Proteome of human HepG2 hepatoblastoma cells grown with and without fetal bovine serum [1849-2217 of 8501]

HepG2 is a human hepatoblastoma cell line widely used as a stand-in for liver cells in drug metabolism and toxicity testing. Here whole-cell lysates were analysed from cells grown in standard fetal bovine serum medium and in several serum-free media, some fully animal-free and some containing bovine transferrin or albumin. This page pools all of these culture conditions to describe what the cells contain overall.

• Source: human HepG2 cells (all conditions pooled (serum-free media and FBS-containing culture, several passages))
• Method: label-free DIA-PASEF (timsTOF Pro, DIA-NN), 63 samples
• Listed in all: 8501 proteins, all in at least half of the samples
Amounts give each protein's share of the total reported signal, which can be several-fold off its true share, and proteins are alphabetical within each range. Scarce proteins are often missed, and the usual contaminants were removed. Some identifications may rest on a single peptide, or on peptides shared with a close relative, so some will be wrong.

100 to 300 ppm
gene	description
ABCB1	ATP-dependent translocase ABCB1
ADD1	Alpha-adducin
AGFG2	Arf-GAP domain and FG repeat-containing protein 2
ALG5	Dolichyl-phosphate beta-glucosyltransferase
ARFGAP1	ADP-ribosylation factor GTPase-activating protein 1
ASS1	Argininosuccinate synthase
ATOX1	Copper transport protein ATOX1
AUP1	Lipid droplet-regulating VLDL assembly factor AUP1
BMS1	Ribosome biogenesis protein BMS1 homolog
BPNT1	3'(2'),5'-bisphosphate nucleotidase 1
CCNK	Cyclin-K
CD74	HLA class II histocompatibility antigen gamma chain
CDK11B	Cyclin-dependent kinase 11B
CHLSN	Protein cholesin
CLDN1	Claudin-1
CMBL	Carboxymethylenebutenolidase homolog
COPS3	COP9 signalosome complex subunit 3
COPS8	COP9 signalosome complex subunit 8
COQ8A	Atypical kinase COQ8A, mitochondrial
CPT2	Carnitine O-palmitoyltransferase 2, mitochondrial
CSTF2	Cleavage stimulation factor subunit 2
DYNC1LI1	Cytoplasmic dynein 1 light intermediate chain 1
EPHB4	Ephrin type-B receptor 4
EPPK1	Epiplakin
EXOSC10	Exosome complex component 10
EXOSC3	Exosome complex component RRP40
EXOSC8	Exosome complex component RRP43
FBXO22	F-box only protein 22
GOLM2	Protein GOLM2
GPX1	Glutathione peroxidase 1
HAT1	Histone acetyltransferase type B catalytic subunit
HEBP1	Heme-binding protein 1
HIP1R	Huntingtin-interacting protein 1-related protein
IPO9	Importin-9
KIAA2013	Uncharacterized protein KIAA2013
KLC4	Kinesin light chain 4
KRR1	KRR1 small subunit processome component homolog
LIG3	DNA ligase 3
LSM2	U6 snRNA-associated Sm-like protein LSm2
MAL2	Protein MAL2
MAT2A	S-adenosylmethionine synthase isoform type-2
METAP1	Methionine aminopeptidase 1
MMS19	MMS19 nucleotide excision repair protein homolog
MRPL18	Large ribosomal subunit protein uL18m
MRPL20	Large ribosomal subunit protein bL20m
MRPL43	Large ribosomal subunit protein mL43
MRPS5	Small ribosomal subunit protein uS5m
NAGPA	N-acetylglucosamine-1-phosphodiester alpha-N-acetylglucosaminidase
NFS1	Cysteine desulfurase
NID1	Nidogen-1
NIF3L1	NIF3-like protein 1
NOP10	H/ACA ribonucleoprotein complex subunit 3
NUP133	Nuclear pore complex protein Nup133
NUP153	Nuclear pore complex protein Nup153
NUP205	Nuclear pore complex protein Nup205
NUP37	Nucleoporin Nup37
PAK1IP1	p21-activated protein kinase-interacting protein 1
PIGS	GPI-anchor transamidase component PIGS
PIK3AP1	Phosphoinositide 3-kinase adapter protein 1
PLCG1	1-phosphatidylinositol 4,5-bisphosphate phosphodiesterase gamma-1
PLOD1	Procollagen-lysine,2-oxoglutarate 5-dioxygenase 1
PLPBP	Pyridoxal phosphate homeostasis protein
POLE3	DNA polymerase epsilon subunit 3
POLR2F	DNA-directed RNA polymerases I, II, and III subunit RPABC2
POLR3A	DNA-directed RNA polymerase III subunit RPC1
PPID	Peptidyl-prolyl cis-trans isomerase D
PPWD1	Peptidylprolyl isomerase domain and WD repeat-containing protein 1
PQBP1	Polyglutamine-binding protein 1
PRPSAP2	Phosphoribosyl pyrophosphate synthase-associated protein 2
PSAP	Prosaposin
PTGES2	Prostaglandin E synthase 2
PTPMT1	Phosphatidylglycerophosphatase and protein-tyrosine phosphatase 1
PURA	Transcriptional activator protein Pur-alpha
RABGGTA	Geranylgeranyl transferase type-2 subunit alpha
RANBP6	Ran-binding protein 6
REEP6	Receptor expression-enhancing protein 6
SAFB2	Scaffold attachment factor B2
SEC62	Translocation protein SEC62
SHTN1	Shootin-1
SLC25A22	Mitochondrial glutamate carrier 1
SMC3	Structural maintenance of chromosomes protein 3
SPATS2L	SPATS2-like protein
THUMPD1	THUMP domain-containing protein 1
TIMM8A	Mitochondrial import inner membrane translocase subunit Tim8 A
TMEM14C	Transmembrane protein 14C
TMEM263	Transmembrane protein 263
TRIP12	E3 ubiquitin-protein ligase TRIP12
TTC38	Tetratricopeptide repeat protein 38
TUBB6	Tubulin beta-6 chain
UBE2O	(E3-independent) E2 ubiquitin-conjugating enzyme
UBE2V1	Ubiquitin-conjugating enzyme E2 variant 1
UBR4	E3 ubiquitin-protein ligase UBR4
UCHL3	Ubiquitin carboxyl-terminal hydrolase isozyme L3
UQCC1	Ubiquinol-cytochrome c reductase complex assembly factor 1
UQCR11	Cytochrome b-c1 complex subunit 10
UROD	Uroporphyrinogen decarboxylase
VMP1	Vacuole membrane protein 1
VPS39	Vam6/Vps39-like protein
WBP11	WW domain-binding protein 11
WFS1	Wolframin

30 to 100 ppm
symbol	name
ABHD14B	Putative protein-lysine deacylase ABHD14B
ADAM10	Disintegrin and metalloproteinase domain-containing protein 10
ADISSP	Adipose-secreted signaling protein
AKR1C1	Aldo-keto reductase family 1 member C1
ALDH1L1	Cytosolic 10-formyltetrahydrofolate dehydrogenase
AP3D1	AP-3 complex subunit delta-1
AP3M1	AP-3 complex subunit mu-1
ARHGAP17	Rho GTPase-activating protein 17
ARHGEF1	Rho guanine nucleotide exchange factor 1
ARMC1	Armadillo repeat-containing protein 1
ASL	Argininosuccinate lyase
ASPSCR1	Tether containing UBX domain for GLUT4
ATG4B	Cysteine protease ATG4B
ATP13A1	Endoplasmic reticulum transmembrane helix translocase
ATP6V0A1	V-type proton ATPase 116 kDa subunit a 1
ATXN1	Ataxin-1
CAB39	Calcium-binding protein 39
CAD	Multifunctional protein CAD
CCAR1	Cell division cycle and apoptosis regulator protein 1
CD63	CD63 antigen
CDS2	Phosphatidate cytidylyltransferase 2
CHID1	Chitinase domain-containing protein 1
CLASP1	CLIP-associating protein 1
CLGN	Calmegin
CLPB	Mitochondrial disaggregase
CLUH	Clustered mitochondria protein homolog
CMTR1	Cap-specific mRNA (nucleoside-2'-O-)-methyltransferase 1
COG2	Conserved oligomeric Golgi complex subunit 2
COPS2	COP9 signalosome complex subunit 2
COPS5	COP9 signalosome complex subunit 5
CPPED1	Serine/threonine-protein phosphatase CPPED1
CPS1	Carbamoyl-phosphate synthase [ammonia], mitochondrial
CPSF2	Cleavage and polyadenylation specificity factor subunit 2
CRAT	Carnitine O-acetyltransferase
CRYL1	Lambda-crystallin homolog
CSNK1A1	Casein kinase I isoform alpha
CUL4A	Cullin-4A
DCUN1D5	DCN1-like protein 5
DDB2	DNA damage-binding protein 2
DDI2	Protein DDI1 homolog 2
DDX39A	ATP-dependent RNA helicase DDX39A
DDX3Y	ATP-dependent RNA helicase DDX3Y
DHX30	ATP-dependent RNA helicase DHX30
DIDO1	Death-inducer obliterator 1
DNAJC10	DnaJ homolog subfamily C member 10
DNAJC7	DnaJ homolog subfamily C member 7
DPAGT1	UDP-N-acetylglucosamine--dolichyl-phosphate N-acetylglucosaminephosphotransferase
DYNLL1	Dynein light chain 1, cytoplasmic
DYNLRB1	Dynein light chain roadblock-type 1
EDF1	Endothelial differentiation-related factor 1
EIF2B3	Translation initiation factor eIF2B subunit gamma
EIF2B4	Translation initiation factor eIF2B subunit delta
EMC3	ER membrane protein complex subunit 3
EMD	Emerin
ENO3	Beta-enolase
ENTPD5	Nucleoside diphosphate phosphatase ENTPD5
EXOSC4	Exosome complex component RRP41
EXOSC7	Exosome complex component RRP42
EXOSC9	Exosome complex component RRP45
FADS2	Acyl-CoA 6-desaturase
FAM83H	Protein FAM83H
FAM98B	Protein FAM98B
FLOT1	Flotillin-1
FTSJ1	tRNA (cytidine(32)/guanosine(34)-2'-O)-methyltransferase
G3BP2	Ras GTPase-activating protein-binding protein 2
GADD45GIP1	Large ribosomal subunit protein mL64
GAPVD1	GTPase-activating protein and VPS9 domain-containing protein 1
GDI1	Rab GDP dissociation inhibitor alpha
GGCT	Gamma-glutamylcyclotransferase
GGT1	Glutathione hydrolase 1 proenzyme
GNA13	Guanine nucleotide-binding protein subunit alpha-13
GPAA1	GPI-anchor transamidase component GPAA1
GPD1	Glycerol-3-phosphate dehydrogenase [NAD(+)], cytoplasmic
GPS1	COP9 signalosome complex subunit 1
GPX4	Phospholipid hydroperoxide glutathione peroxidase GPX4
GSTZ1	Maleylacetoacetate isomerase
HDAC1	Histone deacetylase 1
HGS	Hepatocyte growth factor-regulated tyrosine kinase substrate
HMBS	Porphobilinogen deaminase
HNRNPLL	Heterogeneous nuclear ribonucleoprotein L-like
HSD17B8	(3R)-3-hydroxyacyl-CoA dehydrogenase
HSDL1	Inactive hydroxysteroid dehydrogenase-like protein 1
HSPA4L	Heat shock 70 kDa protein 4L
HTRA2	Serine protease HTRA2, mitochondrial
HUWE1	E3 ubiquitin-protein ligase HUWE1
IK	Protein Red
IMPA1	Inositol monophosphatase 1
IRGQ	Immunity-related GTPase family Q protein
ISCU	Iron-sulfur cluster assembly enzyme ISCU
ITGA2	Integrin alpha-2
KCT2	Keratinocyte-associated transmembrane protein 2
KDELR1	ER lumen protein-retaining receptor 1
KDM1A	Lysine-specific histone demethylase 1A
KLC2	Kinesin light chain 2
LAMB1	Laminin subunit beta-1
LAMTOR1	Ragulator complex protein LAMTOR1
LAMTOR5	Ragulator complex protein LAMTOR5
LARS2	Leucine--tRNA ligase, mitochondrial
LCLAT1	Lysocardiolipin acyltransferase 1
LIMS1	LIM and senescent cell antigen-like-containing domain protein 1
LIN28B	Protein lin-28 homolog B
LIN7A	Protein lin-7 homolog A
LLPH	Protein LLP homolog
LMF2	Lipase maturation factor 2
LNPEP	Leucyl-cystinyl aminopeptidase
LNPK	Endoplasmic reticulum junction formation protein lunapark
LRRC57	Leucine-rich repeat-containing protein 57
LSM4	U6 snRNA-associated Sm-like protein LSm4
M6PR	Cation-dependent mannose-6-phosphate receptor
MACROD1	ADP-ribose glycohydrolase MACROD1
MAIP1	m-AAA protease-interacting protein 1, mitochondrial
MAP2K2	Dual specificity mitogen-activated protein kinase kinase 2
MAP2K3	Dual specificity mitogen-activated protein kinase kinase 3
MAP4K4	Mitogen-activated protein kinase kinase kinase kinase 4
MAPK3	Mitogen-activated protein kinase 3
MAPK4	Mitogen-activated protein kinase 4
MBNL1	Muscleblind-like protein 1
MCM4	DNA replication licensing factor MCM4
MCM6	DNA replication licensing factor MCM6
METAP2	Methionine aminopeptidase 2
METTL1	tRNA (guanine-N(7)-)-methyltransferase
MIA3	Transport and Golgi organization protein 1 homolog
MICOS10	MICOS complex subunit MIC10
MRPL24	Large ribosomal subunit protein uL24m
MRPL27	Large ribosomal subunit protein bL27m
MRPL49	Large ribosomal subunit protein mL49
MRPL57	Large ribosomal subunit protein mL63
MRPS18B	Small ribosomal subunit protein mS40
MRPS30	Large ribosomal subunit protein mL65
MRPS9	Small ribosomal subunit protein uS9m
MT-ND1	NADH-ubiquinone oxidoreductase chain 1
MTM1	Myotubularin
NAA15	N-alpha-acetyltransferase 15, NatA auxiliary subunit
NAA25	N-alpha-acetyltransferase 25, NatB auxiliary subunit
NAA50	N-alpha-acetyltransferase 50
NAE1	NEDD8-activating enzyme E1 regulatory subunit
NAPA	Alpha-soluble NSF attachment protein
NAXE	NAD(P)H-hydrate epimerase
NDUFAF7	Protein arginine methyltransferase NDUFAF7, mitochondrial
NDUFB11	NADH dehydrogenase [ubiquinone] 1 beta subcomplex subunit 11, mitochondrial
NDUFS4	NADH dehydrogenase [ubiquinone] iron-sulfur protein 4, mitochondrial
NHERF2	Na(+)/H(+) exchange regulatory cofactor NHE-RF2
NLN	Neurolysin, mitochondrial
NOA1	Nitric oxide-associated protein 1
NOL10	Nucleolar protein 10
NOL7	U3 small nucleolar RNA-associated protein NOL7
NOP16	Nucleolar protein 16
NOSIP	Nitric oxide synthase-interacting protein
NPLOC4	Nuclear protein localization protein 4 homolog
NPM3	Nucleoplasmin-3
NT5DC2	5'-nucleotidase domain-containing protein 2
NUBP1	Cytosolic Fe-S cluster assembly factor NUBP1
NUMA1	Nuclear mitotic apparatus protein 1
NUP155	Nuclear pore complex protein Nup155
NUP160	Nuclear pore complex protein Nup160
NUP188	Nucleoporin NUP188
NUP210	Nuclear pore membrane glycoprotein 210
NUP54	Nucleoporin p54
OPLAH	5-oxoprolinase
PAF1	RNA polymerase II-associated factor 1 homolog
PAIP1	Polyadenylate-binding protein-interacting protein 1
PBDC1	Protein PBDC1
PCCB	Propionyl-CoA carboxylase beta chain, mitochondrial
PDCD4	Programmed cell death protein 4
PDE12	2',5'-phosphodiesterase 12
PDS5A	Sister chromatid cohesion protein PDS5 homolog A
PDXK	Pyridoxal kinase
PFDN1	Prefoldin subunit 1
PGM2	Phosphopentomutase
PHF5A	PHD finger-like domain-containing protein 5A
PITPNB	Phosphatidylinositol transfer protein beta isoform
PKP2	Plakophilin-2
PLD3	5'-3' exonuclease PLD3
POLR1C	DNA-directed RNA polymerases I and III subunit RPAC1
POLR2A	DNA-directed RNA polymerase II subunit RPB1
POLR2B	DNA-directed RNA polymerase II subunit RPB2
POLR2E	DNA-directed RNA polymerases I, II, and III subunit RPABC1
PRKRA	Interferon-inducible double-stranded RNA-dependent protein kinase activator A
PRRC2C	Protein PRRC2C
PTDSS1	Phosphatidylserine synthase 1
PTMS	Parathymosin
PTRHD1	Putative peptidyl-tRNA hydrolase PTRHD1
PTTG1IP	Pituitary tumor-transforming gene 1 protein-interacting protein
PUS7	Pseudouridylate synthase 7 homolog
RAB2A	Ras-related protein Rab-2A
RAB4A	Ras-related protein Rab-4A
RAB5A	Ras-related protein Rab-5A
RAB5B	Ras-related protein Rab-5B
RAD21	Double-strand-break repair protein rad21 homolog
RANBP3	Ran-binding protein 3
RCL1	RNA 3'-terminal phosphate cyclase-like protein
RELN	Reelin
RFC4	Replication factor C subunit 4
RHOC	Rho-related GTP-binding protein RhoC
RIDA	2-iminobutanoate/2-iminopropanoate deaminase
RMDN3	Regulator of microtubule dynamics protein 3
RMND1	Required for meiotic nuclear division protein 1 homolog
RPE	Ribulose-phosphate 3-epimerase
RPS26	Small ribosomal subunit protein eS26
RPS27L	Ribosomal protein eS27-like
RRP1	Ribosomal RNA processing protein 1 homolog A
RSU1	Ras suppressor protein 1
SART1	U4/U6.U5 tri-snRNP-associated protein 1
SCAF8	SR-related and CTD-associated factor 8
SCAMP3	Secretory carrier-associated membrane protein 3
SDHD	Succinate dehydrogenase [ubiquinone] cytochrome b small subunit, mitochondrial
SEC14L2	SEC14-like protein 2
SEC24B	Protein transport protein Sec24B
SEL1L	Protein sel-1 homolog 1
SERPINA3	Alpha-1-antichymotrypsin
SETD1A	Histone-lysine N-methyltransferase SETD1A
SHPK	Sedoheptulokinase
SLC25A12	Electrogenic aspartate/glutamate antiporter SLC25A12, mitochondrial
SLC25A20	Mitochondrial carnitine/acylcarnitine carrier protein
SLC2A3	Solute carrier family 2, facilitated glucose transporter member 3
SLC30A1	Proton-coupled zinc antiporter SLC30A1
SLC38A3	Sodium-coupled neutral amino acid transporter 3
SMARCA4	SWI/SNF-related matrix-associated actin-dependent regulator of chromatin subfamily A member 4
SMPD4	Sphingomyelin phosphodiesterase 4
SNRNP40	U5 small nuclear ribonucleoprotein 40 kDa protein
SNTB2	Beta-2-syntrophin
SNX1	Sorting nexin-1
SNX6	Sorting nexin-6
SQOR	Sulfide:quinone oxidoreductase, mitochondrial
SRPRA	Signal recognition particle receptor subunit alpha
STAM	Signal transducing adapter molecule 1
STAT3	Signal transducer and activator of transcription 3
STK24	Serine/threonine-protein kinase 24
STRAP	Serine-threonine kinase receptor-associated protein
STRN3	Striatin-3
SUPT4H1	Transcription elongation factor SPT4
SUPT6H	Transcription elongation factor SPT6
SYNE1	Nesprin-1
TAPBP	Tapasin
TARS2	Threonine--tRNA ligase, mitochondrial
TBC1D13	TBC1 domain family member 13
TBRG4	FAST kinase domain-containing protein 4
TCOF1	Treacle protein
TFPI	Tissue factor pathway inhibitor
THOC3	THO complex subunit 3
THOP1	Thimet oligopeptidase
TIMM9	Mitochondrial import inner membrane translocase subunit Tim9
TMED1	Transmembrane emp24 domain-containing protein 1
TMEM165	Putative divalent cation/proton antiporter TMEM165
TMEM205	Transmembrane protein 205
TMOD3	Tropomodulin-3
TOMM34	Mitochondrial import receptor subunit TOM34
TP53BP1	TP53-binding protein 1
TPD52	Tumor protein D52
TPP2	Tripeptidyl-peptidase 2
TSNAX	Translin-associated protein X
TTC1	Tetratricopeptide repeat protein 1
TUBG1	Tubulin gamma-1 chain
TXNDC9	Thioredoxin domain-containing protein 9
UBA6	Ubiquitin-like modifier-activating enzyme 6
UBAP2L	Ubiquitin-associated protein 2-like
UBE2K	Ubiquitin-conjugating enzyme E2 K
UBE2Z	Ubiquitin-conjugating enzyme E2 Z
UCHL5	Ubiquitin carboxyl-terminal hydrolase isozyme L5
UTRN	Utrophin
VAMP8	Vesicle-associated membrane protein 8
VWA8	von Willebrand factor A domain-containing protein 8
WARS2	Tryptophan--tRNA ligase, mitochondrial
XRCC1	DNA repair protein XRCC1
YARS2	Tyrosine--tRNA ligase, mitochondrial
YME1L1	ATP-dependent zinc metalloprotease YME1L1
ZNF324	Zinc finger protein 324A
ZNF326	DBIRD complex subunit ZNF326
ZYX	Zyxin